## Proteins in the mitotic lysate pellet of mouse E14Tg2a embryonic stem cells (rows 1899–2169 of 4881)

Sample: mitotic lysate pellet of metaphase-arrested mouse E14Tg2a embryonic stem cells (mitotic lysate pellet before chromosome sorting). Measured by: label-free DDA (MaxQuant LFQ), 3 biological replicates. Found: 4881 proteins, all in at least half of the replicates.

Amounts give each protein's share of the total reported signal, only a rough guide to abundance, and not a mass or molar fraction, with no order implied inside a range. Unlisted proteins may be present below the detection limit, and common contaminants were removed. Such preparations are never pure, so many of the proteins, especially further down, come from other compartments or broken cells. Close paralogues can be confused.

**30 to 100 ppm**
Cytosolic acyl coenzyme A thioester hydrolase (Acot7): annotated in: cytoplasm and cytosol; Low molecular weight phosphotyrosine protein phosphatase (Acp1): annotated in: cytoplasm; Lysophosphatidic acid phosphatase type 6 (Acp6): annotated in: mitochondrion; Fatty acid CoA ligase Acsl3 (Acsl3): annotated in: mitochondrion and peroxisome; Alpha-centractin (Actr1a): annotated in: cytoplasm and cytoskeleton; Beta-centractin (Actr1b): annotated in: cytoplasm and cytoskeleton; Actin-related protein 8 (Actr8): annotated in: nucleus and chromosome; ADP-ribosylhydrolase ARH1 (Adprh); Arf-GAP domain and FG repeat-containing protein 1 (Agfg1): annotated in: nucleus and cytoplasmic vesicle; Adenylate kinase isoenzyme 1 (Ak1): annotated in: cytoplasm; Delta-1-pyrroline-5-carboxylate dehydrogenase, mitochondrial (Aldh4a1): annotated in: mitochondrion; Serine/threonine-protein phosphatase 6 regulatory ankyrin repeat subunit A (Ankrd28): annotated in: nucleus and nucleoplasm; AP-3 complex subunit delta-1 (Ap3d1): annotated in: cytoplasm and Golgi; ADP-ribosylation factor 4 (Arf4): annotated in: Golgi and membrane; Rho guanine nucleotide exchange factor 1 (Arhgef1): annotated in: cytoplasm and membrane; Rho guanine nucleotide exchange factor 2 (Arhgef2): annotated in: cytoplasm and cytoskeleton; ADP-ribosylation factor-like protein 8B (Arl8b): annotated in: late endosome membrane and lysosome; Armadillo repeat-containing protein 6 (Armc6); cAMP-regulated phosphoprotein 19 (Arpp19): annotated in: cytoplasm; ATPase family AAA domain-containing protein 5 (Atad5): annotated in: nucleus; BPTF-associated chromatin complex component 1 (Bacc1): annotated in: nucleus; Large proline-rich protein BAG6 (Bag6): annotated in: cytoplasm and cytosol; Apoptosis regulator BAX (Bax): annotated in: mitochondrion and cytoplasm; Branched-chain-amino-acid aminotransferase, cytosolic (Bcat1): annotated in: cytoplasm; Bcl-2-like protein 13 (Bcl2l13): annotated in: mitochondrion; Breast cancer type 2 susceptibility protein homolog (Brca2): annotated in: nucleus and cytoplasm; Bromodomain-containing protein 3 (Brd3): annotated in: nucleus and chromosome.
Bone marrow stromal antigen 2 (Bst2): annotated in: Golgi and cell membrane; Carbonic anhydrase 2 (Ca2): annotated in: cytoplasm and cell membrane; Histone-arginine methyltransferase CARM1 (Carm1): annotated in: nucleus and cytoplasm; Caspase-3 (Casp3): annotated in: cytoplasm; Carbonyl reductase [NADPH] 3 (Cbr3): annotated in: cytoplasm; Coiled-coil domain-containing protein 124 (Ccdc124): annotated in: cytoplasm and cytoskeleton; Coiled-coil domain-containing protein 14 (Ccdc14): annotated in: cytoplasm and cytoskeleton; Cyclin-dependent kinase 2-associated protein 1 (Cdk2ap1/Cdk2ap2): annotated in: nucleus and chromosome; Cyclin-dependent kinase 9 (Cdk9): annotated in: nucleus and cytoplasm; Chromodomain Y-like protein 2 (Cdyl2): annotated in: nucleus; Centrosomal protein of 120 kDa (Cep120): annotated in: cytoplasm and cytoskeleton; Centrosomal protein of 57 kDa (Cep57): annotated in: nucleus and cytoplasm; Centrin-3 (Cetn3): annotated in: cytoplasm and cytoskeleton; Cholesin (Chlsn): annotated in: secreted; Dual specificity protein kinase CLK3 (Clk3): annotated in: nucleus and cytoplasm; Clusterin (Clu): annotated in: secreted and nucleus; Protein CMSS1 (Cmss1); CCR4-NOT transcription complex subunit 9 (Cnot9): annotated in: nucleus and cytoplasm; Centriolin (Cntrl): annotated in: cytoplasm and cytoskeleton; Centrosomal P4.1-associated protein (Cpap): annotated in: cytoplasm and cytoskeleton; Cleavage and polyadenylation specificity factor subunit 3 (Cpsf3): annotated in: nucleus; Cytokine receptor-like factor 3 (Crlf3): annotated in: cytoplasm; Cartilage-associated protein (Crtap): annotated in: secreted and extracellular space; Quinone oxidoreductase (Cryz): annotated in: cytoplasm; Cleavage stimulation factor subunit 2 (Cstf2): annotated in: nucleus; RNA polymerase II subunit A C-terminal domain phosphatase (Ctdp1): annotated in: nucleus and cytoplasm; Cathepsin B (Ctsb): annotated in: lysosome and melanosome.
Cullin-1 (Cul1); Cullin-3 (Cul3): annotated in: nucleus and Golgi; Spliceosome-associated protein CWC27 homolog (Cwc27): annotated in: nucleus; Death-associated protein kinase 1 (Dapk1); Death domain-associated protein 6 (Daxx): annotated in: cytoplasm and nucleus; Protein DDI1 homolog 2 (Ddi2): annotated in: cytoplasm and cytosol; Sphingolipid delta(4)-desaturase DES1 (Degs1): annotated in: mitochondrion and endoplasmic reticulum; Dihydroorotate dehydrogenase (quinone), mitochondrial (Dhodh): annotated in: mitochondrion; Dehydrogenase/reductase SDR family member 7B (Dhrs7b): annotated in: endoplasmic reticulum; ATP-dependent RNA helicase DHX29 (Dhx29): annotated in: cytoplasm; DNA methyltransferase 1-associated protein 1 (Dmap1): annotated in: nucleus and cytoplasm; DnaJ homolog subfamily B member 1 (Dnajb1): annotated in: cytoplasm and nucleus; DnaJ homolog subfamily C member 21 (Dnajc21): annotated in: cytoplasm and nucleus; Enoyl-CoA hydratase, mitochondrial (Echs1): annotated in: mitochondrion; Protein ECT2 (Ect2): annotated in: nucleus and cytoplasm; Translation initiation factor eIF2B subunit beta (Eif2b2): annotated in: cytoplasm and cytosol; Endoplasmic reticulum metallopeptidase 1 (Ermp1): annotated in: endoplasmic reticulum; Exosome complex exonuclease RRP42 (Exosc7): annotated in: nucleus and nucleolus; FAS-associated factor 2 (Faf2): annotated in: cytoplasm and lipid droplet; Protein FAM98B (Fam98b): annotated in: nucleus and cytoplasm; Flotillin-1 (Flot1): annotated in: cell membrane and endosome; Protein FRG1 (Frg1): annotated in: nucleus and cajal body; Ferritin heavy chain (Fth1): annotated in: cytoplasm and cytoplasmic vesicle; Cyclin-G-associated kinase (Gak): annotated in: cytoplasm and perinuclear region; Glutamine amidotransferase-like class 1 domain-containing protein 3, mitochondrial (Gatd3): annotated in: mitochondrion; ARF GTPase-activating protein GIT1 (Git1): annotated in: cytoplasm and presynapse; Glutaminase kidney isoform, mitochondrial (Gls): annotated in: mitochondrion and cytoplasm.
Glia maturation factor beta (Gmfb); Guanine nucleotide-binding protein G(i) subunit alpha-3 (Gnai3): annotated in: cytoplasm and cell membrane; Guanine nucleotide-binding protein G(I)/G(S)/G(T) subunit beta-2 (Gnb2): annotated in: cytoplasm and perinuclear region; Glucosamine-6-phosphate deaminase 1 (Gnpda1): annotated in: cytoplasm; COP9 signalosome complex subunit 1 (Gps1): annotated in: cytoplasm and nucleus; Glutathione peroxidase 1 (Gpx1): annotated in: cytoplasm and mitochondrion; Growth factor receptor-bound protein 2 (Grb2): annotated in: nucleus and cytoplasm; Progranulin (Grn): annotated in: secreted and lysosome; Glutathione S-transferase Mu 1 (Gstm1): annotated in: cytoplasm; General transcription factor 3C polypeptide 1 (Gtf3c1): annotated in: nucleus; General transcription factor 3C polypeptide 5 (Gtf3c5): annotated in: nucleus; Probable E3 ubiquitin-protein ligase HERC4 (Herc4): annotated in: cytoplasm and cytosol; Protein HEXIM1 (Hexim1): annotated in: nucleus and cytoplasm; Hexokinase HKDC1 (Hkdc1): annotated in: cytoplasm and mitochondrion; Helicase-like transcription factor (Hltf): annotated in: cytoplasm and nucleus; Porphobilinogen deaminase (Hmbs): annotated in: cytoplasm and cytosol; Heme oxygenase 2 (Hmox2): annotated in: microsome membrane and endoplasmic reticulum; Histone PARylation factor 1 (Hpf1): annotated in: chromosome and nucleus; Estradiol 17-beta-dehydrogenase 11 (Hsd17b11): annotated in: endoplasmic reticulum and lipid droplet; Gamma-interferon-inducible lysosomal thiol reductase (Ifi30): annotated in: secreted and lysosome; Scaffold protein ILK (Ilk): annotated in: cell junction and focal adhesion; Integrator complex subunit 4 (Ints4): annotated in: nucleus and cytoplasm; Importin-11 (Ipo11): annotated in: cytoplasm and nucleus; IQ motif and SEC7 domain-containing protein 1 (Iqsec1): annotated in: cytoplasm and nucleus; Inosine triphosphate pyrophosphatase (Itpa): annotated in: cytoplasm; Protein Jade-3 (Jade3); Transcription factor JunD (Jund): annotated in: nucleus.
Lysine-specific demethylase 2A (Kdm2a): annotated in: nucleus and nucleoplasm; Lysine-specific demethylase 2B (Kdm2b): annotated in: nucleus and nucleolus; Kinesin-like protein KIF18B (Kif18b): annotated in: nucleus and cytoplasm; Kinesin-like protein KIF2A (Kif2a): annotated in: cytoplasm and cytoskeleton; Krueppel-like factor 5 (Klf5): annotated in: nucleus; Importin subunit alpha-3 (Kpna4): annotated in: cytoplasm and nucleus; Lethal(3)malignant brain tumor-like protein 2 (L3mbtl2): annotated in: nucleus; Laminin subunit beta-2 (Lamb2): annotated in: secreted and extracellular space; Ragulator complex protein LAMTOR1 (Lamtor1): annotated in: lysosome and late endosome membrane; Leucine-rich repeat and calponin homology domain-containing protein 1 (Lrch1): annotated in: cytoplasm; Leucine-rich repeat and calponin homology domain-containing protein 4 (Lrch4): annotated in: cell membrane; Protein LSM14 homolog B (Lsm14b): annotated in: cytoplasm and cytoplasmic ribonucleoprotein granule; U6 snRNA-associated Sm-like protein LSm4 (Lsm4): annotated in: nucleus; Acyl-protein thioesterase 1 (Lypla1): annotated in: cytoplasm and cell membrane; Microtubule-associated protein 1S (Map1s): annotated in: nucleus and cytoplasm; Ensconsin (Map7): annotated in: cytoplasm and perinuclear region; Myristoylated alanine-rich C-kinase substrate (Marcks): annotated in: cell membrane and cytoplasm; Cell surface glycoprotein MUC18 (Mcam): annotated in: membrane; Mini-chromosome maintenance complex-binding protein (Mcmbp): annotated in: nucleus; Mediator of DNA damage checkpoint protein 1 (Mdc1): annotated in: nucleus and chromosome; NADP-dependent malic enzyme (Me1): annotated in: cytoplasm; Protein MEMO1 (Memo1); LRP chaperone MESD (Mesd): annotated in: endoplasmic reticulum; Mannosyl-oligosaccharide glucosidase (Mogs): annotated in: endoplasmic reticulum; Mortality factor 4-like protein 1 (Morf4l1): annotated in: nucleus; MAGUK p55 subfamily member 7 (Mpp7): annotated in: membrane and lateral cell membrane; MORF4 family-associated protein 1 (Mrfap1): annotated in: nucleus and cytoplasm.
Large ribosomal subunit protein uL11m (Mrpl11): annotated in: mitochondrion; Large ribosomal subunit protein uL13m (Mrpl13): annotated in: mitochondrion; Large ribosomal subunit protein mL37 (Mrpl37): annotated in: mitochondrion; Large ribosomal subunit protein mL38 (Mrpl38): annotated in: mitochondrion; Large ribosomal subunit protein mL65 (Mrps30): annotated in: mitochondrion; Small ribosomal subunit protein mS34 (Mrps34): annotated in: mitochondrion; Myeloid-associated differentiation marker (Myadm): annotated in: membrane; Unconventional myosin-Id (Myo1d): annotated in: cytoplasm and perikaryon; N-alpha-acetyltransferase 10 (Naa10): annotated in: cytoplasm and nucleus; NEDD8-activating enzyme E1 regulatory subunit (Nae1): annotated in: cell membrane; Condensin-2 complex subunit G2 (Ncapg2): annotated in: nucleus; Acyl carrier protein, mitochondrial (Ndufab1): annotated in: mitochondrion; NADH dehydrogenase [ubiquinone] 1 beta subcomplex subunit 5, mitochondrial (Ndufb5): annotated in: mitochondrion; NADH dehydrogenase [ubiquinone] 1 beta subcomplex subunit 7 (Ndufb7): annotated in: mitochondrion; Nectin-2 (Nectin2): annotated in: cell membrane; 60S ribosome subunit biogenesis protein NIP7 homolog (Nip7): annotated in: nucleus and nucleolus; 60S ribosomal export protein NMD3 (Nmd3): annotated in: cytoplasm and nucleus; Glycylpeptide N-tetradecanoyltransferase 2 (Nmt2): annotated in: cytoplasm and membrane; Nucleolar MIF4G domain-containing protein 1 (Nom1): annotated in: nucleus and nucleolus; NPC intracellular cholesterol transporter 2 (Npc2): annotated in: secreted and endoplasmic reticulum; NEDD8 ultimate buster 1 (Nub1): annotated in: nucleus; Iron-sulfur cluster transfer protein NUBPL (Nubpl): annotated in: mitochondrion; Kinetochore protein Nuf2 (Nuf2): annotated in: nucleus and chromosome; Nuclear pore complex protein Nup88 (Nup88): annotated in: nucleus and nuclear pore complex; Outer dense fiber protein 2 (Odf2): annotated in: cytoplasm and cytoskeleton; Protein O-GlcNAcase (Oga): annotated in: cytoplasm and nucleus; Oligosaccharyltransferase complex subunit OSTC (Ostc): annotated in: endoplasmic reticulum and membrane.
Platelet-activating factor acetylhydrolase IB subunit beta (Pafah1b1): annotated in: cytoplasm and cytoskeleton; Platelet-activating factor acetylhydrolase IB subunit alpha1 (Pafah1b3): annotated in: cytoplasm; Serine/threonine-protein kinase PAK 4 (Pak4): annotated in: cytoplasm; Pyruvate dehydrogenase protein X component, mitochondrial (Pdhx): annotated in: mitochondrion; Pyridoxal-dependent decarboxylase domain-containing protein 1 (Pdxdc1); Peroxisomal targeting signal 1 receptor (Pex5): annotated in: cytoplasm and cytosol; Membrane-associated progesterone receptor component 2 (Pgrmc2): annotated in: membrane and nucleus; 14 kDa phosphohistidine phosphatase (Phpt1): annotated in: cytoplasm; Phosphatidylinositol transfer protein beta isoform (Pitpnb): annotated in: Golgi and endoplasmic reticulum; Urokinase plasminogen activator surface receptor (Plaur): annotated in: cell membrane and secreted; Multifunctional procollagen lysine hydroxylase and glycosyltransferase LH3 (Plod3): annotated in: rough endoplasmic reticulum and endoplasmic reticulum; Mitochondrial-processing peptidase subunit beta (Pmpcb): annotated in: mitochondrion; Polyribonucleotide nucleotidyltransferase 1, mitochondrial (Pnpt1): annotated in: cytoplasm and mitochondrion; Podocalyxin (Podxl): annotated in: apical cell membrane and cell projection; DNA polymerase alpha catalytic subunit (Pola1): annotated in: nucleus and cytoplasm; Polymerase delta-interacting protein 3 (Poldip3): annotated in: nucleus and cytoplasm; DNA-directed RNA polymerases I, II, and III subunit RPABC1 (Polr2e): annotated in: nucleus and nucleolus; DNA-directed RNA polymerase, mitochondrial (Polrmt): annotated in: mitochondrion; Liprin-beta-1 (Ppfibp1): annotated in: cytoplasm and cell cortex; Peptidyl-prolyl cis-trans isomerase H (Ppih): annotated in: nucleus and cytoplasm; Peptidyl-prolyl cis-trans isomerase-like 3 (Ppil3); Serine/threonine-protein phosphatase 5 (Ppp5c): annotated in: nucleus and cytoplasm; Thioredoxin-dependent peroxide reductase, mitochondrial (Prdx3): annotated in: mitochondrion and cytoplasm; Protein arginine N-methyltransferase 7 (Prmt7): annotated in: cytoplasm and cytosol; Peripherin (Prph): annotated in: cytoplasm and cytoskeleton; 26S proteasome non-ATPase regulatory subunit 9 (Psmd9); Proteasome activator complex subunit 4 (Psme4): annotated in: cytoplasm and cytosol.
Proline/serine-rich coiled-coil protein 1 (Psrc1): annotated in: cytoplasm and cytoskeleton; Uncharacterized protein C11orf98 homolog (Q9D937); KH domain-containing RNA-binding protein QKI (Qki): annotated in: cytoplasm and nucleus; Transcriptional regulator QRICH1 (Qrich1): annotated in: nucleus and cytoplasm; Ras-related protein Rab-35 (Rab35): annotated in: cell membrane and membrane; Ras-related protein Rab-8A (Rab8a): annotated in: cell membrane and Golgi; DNA repair protein RAD51 homolog 1 (Rad51): annotated in: nucleus and cytoplasm; RNA-binding protein 26 (Rbm26); RNA-binding protein with multiple splicing (Rbpms): annotated in: nucleus and cytoplasm; Ribosomal oxygenase 2 (Riox2): annotated in: nucleus and nucleolus; Ribonuclease P protein subunit p30 (Rpp30): annotated in: nucleus and nucleolus; Ribonuclease P protein subunit p40 (Rpp40): annotated in: nucleus and nucleolus; Active regulator of SIRT1 (Rps19bp1): annotated in: nucleus and nucleolus; RRP15-like protein (Rrp15); Arginine/serine-rich coiled-coil protein 2 (Rsrc2); Protein S100-A11 (S100a11): annotated in: cytoplasm and nucleus; SAP30-binding protein (Sap30bp): annotated in: nucleus; Secretory carrier-associated membrane protein 3 (Scamp3): annotated in: membrane; Lysosome membrane protein 2 (Scarb2): annotated in: lysosome; Stromal cell-derived factor 2-like protein 1 (Sdf2l1): annotated in: endoplasmic reticulum; Sentrin-specific protease 6 (Senp6): annotated in: nucleus; Septin-1 (Septin1): annotated in: cytoplasm and cytoskeleton; Septin-9 (Septin9): annotated in: cytoplasm and cytoskeleton; Histone-lysine N-methyltransferase SETD2 (Setd2): annotated in: nucleus and chromosome; SH3 domain-binding glutamic acid-rich-like protein 3 (Sh3bgrl3): annotated in: cytoplasm and cytosol; Protein Shroom3 (Shroom3): annotated in: cell junction and adherens junction; Equilibrative nucleoside transporter 1 (Slc29a1): annotated in: basolateral cell membrane and apical cell membrane.
Small acidic protein (Smap); Nonsense-mediated mRNA decay factor SMG7 (Smg7): annotated in: cytoplasm and nucleus; Survival motor neuron protein (Smn1): annotated in: nucleus and gem; Sperm-associated antigen 5 (Spag5): annotated in: cytoplasm and cytoskeleton; Sperm-associated antigen 7 (Spag7): annotated in: nucleus; Kinetochore protein Spc25 (Spc25): annotated in: nucleus and chromosome; Signal peptidase complex subunit 2 (Spcs2): annotated in: endoplasmic reticulum; Cytospin-A (Specc1l): annotated in: cytoplasm and cytoskeleton; 28S rRNA (uridine-N(3))-methyltransferase (Spout1): annotated in: cytoplasm and cytoskeleton; Sequestosome-1 (Sqstm1): annotated in: cytoplasmic vesicle and autophagosome; Signal recognition particle receptor subunit beta (Srprb): annotated in: endoplasmic reticulum; Syntaxin-12 (Stx12): annotated in: endosome membrane and Golgi; DNA repair protein SWI5 homolog (Swi5): annotated in: nucleus; Nesprin-2 (Syne2): annotated in: nucleus and sarcoplasmic reticulum membrane; Threonine--tRNA ligase, mitochondrial (Tars2): annotated in: mitochondrion; Ribosome quality control complex subunit TCF25 (Tcf25): annotated in: nucleus and cytoplasm; Inactive serine/threonine-protein kinase TEX14 (Tex14): annotated in: cytoplasm and midbody; Transcription factor Dp-1 (Tfdp1): annotated in: nucleus and cytoplasm; Transcription factor EB (Tfeb): annotated in: nucleus and cytoplasm; tRNA (32-2'-O)-methyltransferase regulator THADA (Thada); Thymocyte nuclear protein 1 (Thyn1): annotated in: nucleus; Transmembrane 9 superfamily member 2 (Tm9sf2): annotated in: endosome membrane and Golgi; Transmembrane emp24 domain-containing protein 9 (Tmed9): annotated in: endoplasmic reticulum and Golgi; Thioredoxin-related transmembrane protein 2 (Tmx2): annotated in: endoplasmic reticulum and mitochondrion; Mitochondrial import receptor subunit TOM20 homolog (Tomm20): annotated in: mitochondrion; E3 ubiquitin-protein ligase TRIM33 (Trim33): annotated in: nucleus; Pachytene checkpoint protein 2 homolog (Trip13).
tRNA (uracil-5-)-methyltransferase homolog A (Trmt2a): annotated in: cytoplasm and cytosol; Translin (Tsn): annotated in: cytoplasm and nucleus; Gamma-tubulin complex component 3 (Tubgcp3): annotated in: cytoplasm and cytoskeleton; Thioredoxin domain-containing protein 9 (Txndc9): annotated in: cytoplasm and nucleus; Ubiquitin-conjugating enzyme E2 S (Ube2s); Ubiquitin-protein ligase E3A (Ube3a): annotated in: cytoplasm and nucleus; Ubiquitin-protein ligase E3C (Ube3c); E3 UFM1-protein ligase 1 (Ufl1): annotated in: endoplasmic reticulum and cytoplasm; Ubiquitin-fold modifier 1 (Ufm1): annotated in: nucleus and cytoplasm; Unconventional prefoldin RPB5 interactor (Uri1): annotated in: nucleus and cytoplasm; Vesicle transport protein USE1 (Use1): annotated in: endoplasmic reticulum; Ubiquitin carboxyl-terminal hydrolase 4 (Usp4): annotated in: cytoplasm and nucleus; Vesicle-associated membrane protein-associated protein B (Vapb): annotated in: endoplasmic reticulum; Vasodilator-stimulated phosphoprotein (Vasp): annotated in: cytoplasm and cytoskeleton; Synaptic vesicle membrane protein VAT-1 homolog (Vat1): annotated in: cytoplasm and mitochondrion; WASH complex subunit 5 (Washc5): annotated in: cytoplasm and cytosol; pre-mRNA 3' end processing protein WDR33 (Wdr33): annotated in: nucleus; Protein Wiz (Wiz): annotated in: nucleus; Exportin-7 (Xpo7): annotated in: cytoplasm and nucleus; YTH domain-containing family protein 3 (Ythdf3): annotated in: cytoplasm and cytosol; Zinc finger CCCH domain-containing protein 4 (Zc3h4): annotated in: chromosome; Zinc finger CCCH domain-containing protein 8 (Zc3h8): annotated in: nucleus; Zinc finger protein 185 (Znf185): annotated in: cytoplasm and cytoskeleton; Zinc finger protein 280C (Znf280c): annotated in: nucleus; Zinc finger protein 423 (Znf423): annotated in: nucleus; Zinc finger protein 568 (Znf568): annotated in: nucleus; Protein ZNRD2 (Znrd2): annotated in: cytoplasm.
Protein zwilch homolog (Zwilch): annotated in: chromosome and centromere.